**Mus musculus Camlg, Guided entry of tail-anchored proteins factor CAMLG**

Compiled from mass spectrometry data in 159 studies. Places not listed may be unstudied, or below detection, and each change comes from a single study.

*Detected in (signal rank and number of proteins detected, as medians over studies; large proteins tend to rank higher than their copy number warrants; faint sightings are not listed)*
dentate gyrus — #860 of 4700 (1 study)
mini-oocytes — #1100 of 6000 (1 study)
cultured hippocampal neurons — #940 of 4400 (1 study)
cortical neurons — #1800 of 5800 (6 studies, 1400 to 3100)
brain endothelial cells — #2100 of 7200 (1 study)
small cell lung cancer cells — #1900 of 5700 (1 study)
retina — #2000 of 6500 (4 studies, 1300 to 3300)
primary neurons — #2400 of 9200 (1 study)
midbrain — #1900 of 5100 (1 study)
embryonic cerebral cortex — #2100 of 6200 (2 studies, 1600 to 2600)
full-grown oocytes — #1800 of 4200 (1 study)
KP-1 cells — #1700 of 3600 (1 study)
cortex — #2300 of 6700 (1 study)
visceral adipose tissue — #2800 of 8700 (1 study)
KPK cells — #1900 of 3700 (1 study)
C2C12 myotubes — #2300 of 5300 (2 studies, 1700 to 2800)
subcutaneous adipose tissue — #2900 of 8700 (1 study)
inhibitory forebrain neurons — #2000 of 3800 (1 study)
IMG microglial cells — #2800 of 7800 (2 studies, 1300 to 4400)
epididymal white adipose tissue — #2700 of 6700 (2 studies, 1700 to 3600)
hippocampal neurons — #2900 of 7300 (2 studies, 2100 to 3600)
round spermatids — #2700 of 6100 (2 studies, 2500 to 2900)
dorsal root ganglion — #3100 of 7900 (3 studies, 3000 to 3500)
liver-recruited macrophages — #2400 of 4600 (1 study)
gonadal white adipocytes — #3100 of 7600 (1 study)
cortical GFP-negative cells — #2500 of 4700 (1 study)
mixed forebrain culture — #2100 of 3300 (1 study)
cerebellum — #3100 of 6700 (4 studies, 2800 to 3400)
frontal cortex — #2800 of 5400 (2 studies, 2400 to 3200)
spermatocytes — #3200 of 7000 (1 study)
forebrain excitatory neurons — #2700 of 4700 (1 study)
brown adipose tissue — #3500 of 7900 (1 study)
nucleus accumbens — #2900 of 5400 (1 study)
ovary — #3500 of 7900 (1 study)
corpus callosum — #2700 of 4500 (1 study)
prefrontal cortex — #3100 of 5700 (2 studies, 2700 to 3400)
striatum — #3200 of 6100 (6 studies, 2100 to 4800)
cortico-hippocampal neurons — #2600 of 4000 (1 study)
cortical cultures (Mus musculus with Human alphaherpesvirus 1) — #2600 of 4100 (1 study)
hypothalamus — #3300 of 6700 (4 studies, 2100 to 4600)
spinal cord stem cell cultures — #2900 of 4900 (1 study)
tenocytes — #3300 of 6200 (1 study)
cortical cultures — #2700 of 4200 (1 study)
olfactory bulb — #3000 of 5200 (2 studies, 2400 to 3600)
brain — #3300 of 6000 (20 studies, middle half 2900 to 3700)
hippocampus — #3300 of 6000 (15 studies, middle half 2500 to 3700)
forebrain — #3700 of 7600 (1 study)
embryonic stem cells — #3300 of 5900 (2 studies, 3200 to 3400)
immortalized bone marrow-derived macrophages — #3000 of 4900 (1 study)
spermatogonia — #3700 of 7300 (1 study)
thalamus — #4200 of 8800 (1 study)
MEF cells — #3200 of 5100 (1 study)
blood progenitor cells — #4100 of 8300 (1 study)
cortical neurons (Mus musculus with West Nile virus) — #3200 of 4800 (1 study)
cerebral cortex — #3800 of 6600 (7 studies, 1500 to 4800)
B16-F10 cells — #4000 of 7400 (1 study)
cortical astrocytes — #3800 of 6500 (1 study)
heart left ventricle — #3400 of 5000 (1 study)
spinal cord neural stem cells — #3600 of 5400 (1 study)
kidney tubules — #3800 of 6100 (2 studies, 3400 to 4200)
astrocytes — #4100 of 6800 (2 studies, 4000 to 4100)
neural retina — #3900 of 6200 (2 studies, 2900 to 4800)
podocytes — #4300 of 7400 (1 study)
embryonic fibroblasts — #4100 of 6800 (8 studies, middle half 3600 to 4500)
kidney — #4700 of 8600 (2 studies, 4000 to 5400)
peritoneal macrophages — #4200 of 6800 (1 study)
embryo head — #4400 of 7400 (1 study)
bone marrow-derived macrophages — #4700 of 8000 (2 studies, 4500 to 4800)
CGR8 cells — #4000 of 6000 (1 study)
C2C12 cells — #4400 of 7200 (1 study)
liver — #4700 of 8000 (2 studies, 3600 to 5800)
cultured microglia — #4400 of 7000 (1 study)
fibroblasts — #4700 of 7900 (1 study)
pancreatic cancer cells — #4400 of 7100 (1 study)
N9 microglia — #4300 of 6300 (1 study)
glomerulus — #4700 of 7400 (2 studies, 3600 to 5800)
microglia — #4600 of 7200 (4 studies, 4100 to 5600)
NSC-34 cells — #4400 of 6300 (1 study)
hematopoietic progenitor cells — #4500 of 6600 (1 study)
BV-2 cells — #5000 of 8100 (1 study)
spinal cord macrophages — #5100 of 8400 (1 study)
pancreas — #4800 of 7400 (2 studies, 4300 to 5400)
testis — #5200 of 8600 (3 studies, 4000 to 6500)
CD4+ T cells — #4900 of 7400 (2 studies, 4500 to 5300)
lung — #5700 of 9700 (1 study)
muscle stem cells — #4800 of 6900 (1 study)
hepatoma cells — #5400 of 8600 (1 study)
glomeruli — #5800 of 9700 (1 study)

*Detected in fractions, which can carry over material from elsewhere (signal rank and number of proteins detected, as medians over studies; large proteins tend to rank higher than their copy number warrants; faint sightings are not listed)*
hippocampus, synaptosomes — #2000 of 8100 (1 study)
cerebral cortex, synaptosomes — #2000 of 8100 (1 study)

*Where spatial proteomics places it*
endoplasmic reticulum — cortical neurons, primary neurons
endoplasmic reticulum and golgi apparatus — E14TG2a cells

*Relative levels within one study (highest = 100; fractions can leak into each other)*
brain 100, kidney 44, liver 37
dorsal root ganglion 100, dorsal spinal cord 78, sciatic nerve 44

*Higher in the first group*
Compound 27 Elovl1 inhibitor (5 days) vs vehicle — cytoplasmic fraction of bone marrow cells from INR leukemic mice co-cultured with bone marrow endothelial cells — 1.6-fold (n=3)
CD3/CD28 activation for 48 h vs non-stimulated, empty vector — primary CD4+ T cells from mice transduced with an empty vector — 1.8-fold (n=4)
wild-type C. rodentium-attached cells (6 dpi) vs uninfected — EpCAM+ colonic epithelial cells sorted from distal colon of C57BL/6 mice — 2.2-fold (n=3)
CRM12 C. rodentium-attached cells (6 dpi) vs uninfected — EpCAM+ colonic epithelial cells sorted from distal colon of C57BL/6 mice — 2.3-fold (n=3)
C. rodentium-attached vs non-attached cells, CRM12 infection at 6 dpi — EpCAM+ colonic epithelial cells sorted from distal colon of C57BL/6 mice — 1.6-fold (n=3)
Usp30 knockout vs wild type, IL-2 maintained — in vitro activated cytotoxic T lymphocytes from mouse, maintained in IL-2 — 1.7-fold (n=4)
CYLD-deficient vs wild-type, day 4 of reprogramming — mouse embryonic fibroblasts and early iPSC colonies during reprogramming with Yamanaka factors — 2.1-fold (n=3)
72 h vs 0 h — mouse embryonic stem cell-derived gastruloids — 1.7-fold (n=3)
96 h vs 0 h — mouse embryonic stem cell-derived gastruloids — 1.7-fold (n=3)
120 h vs 0 h — mouse embryonic stem cell-derived gastruloids — 1.8-fold (n=3)
hepatocyte-specific Atg7 knockout vs control — cytoplasmic fraction of livers from 3-month-old C57BL/6 mice — 3.1-fold
hepatocyte Atg7 knockout with p62 S351A vs control — cytoplasmic fraction of livers from 3-month-old C57BL/6 mice — 3.9-fold
4F mini-oocytes (day 21) vs in vivo fully grown oocytes — oocyte-like cells (mini-oocytes) induced in culture from mouse embryonic stem cells vs fully grown oocytes collected from ovaries of mice — 2.9-fold (n=3)
8F mini-oocytes (day 21) vs in vivo fully grown oocytes — oocyte-like cells (mini-oocytes) induced in culture from mouse embryonic stem cells vs fully grown oocytes collected from ovaries of mice — 2.7-fold (n=3)
postnatal day 15 vs day 10 — oocytes isolated from mouse ovaries — 1.9-fold (n=6)

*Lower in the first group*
4 weeks vs 1 week of age — brain of C57BL/6J mice — 1.9-fold (n=9)
day 3 vs day 0 of reprogramming, CYLD-deficient — mouse embryonic fibroblasts and early iPSC colonies during reprogramming with Yamanaka factors — 1.5-fold (n=3)
4 weeks vs 1 week of age — kidney of C57BL/6J mice — 2-fold (n=10)

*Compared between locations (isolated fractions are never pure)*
kidney vs brain — Mus musculus — 2.3-fold lower (n=2)
liver vs brain — Mus musculus — 2.7-fold lower (n=2)

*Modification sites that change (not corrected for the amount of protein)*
S146 phosphorylation (P49070): chronic insulin vs untreated, both insulin-stimulated — mouse 3T3-L1 adipocytes differentiated in culture — 4.1-fold lower (n=4)
S146 phosphorylation (P49070): dexamethasone vs untreated, both insulin-stimulated — mouse 3T3-L1 adipocytes differentiated in culture — 2.1-fold lower (n=4)
S173 phosphorylation (P49070): pilocarpine-induced status epilepticus vs mock treatment, both 4 h after, diazepam given to both — hippocampus of adult male C57BL/6N mice — 2-fold higher (n=4)
S38 phosphorylation (P49070): high KCl (56 mM, 5 min) vs low KCl (5.6 mM, 5 min) — cultured hippocampal neurons from mouse embryos (DIV21) — 1.5-fold higher (n=4)
S53 phosphorylation (P49070): ruxolitinib and EPO vs EPO alone, wild-type JAK2 — mouse Ba/F3 pro-B cells expressing JAK2 — quantified only in WT EPO (n=4)
S55 phosphorylation (P49070): ruxolitinib and EPO vs EPO alone, wild-type JAK2 — mouse Ba/F3 pro-B cells expressing JAK2 — quantified only in WT EPO (n=4)
S55 phosphorylation (P49070): high KCl (56 mM, 5 min) vs low KCl (5.6 mM, 5 min) — cultured hippocampal neurons from mouse embryos (DIV21) — 1.6-fold higher (n=4)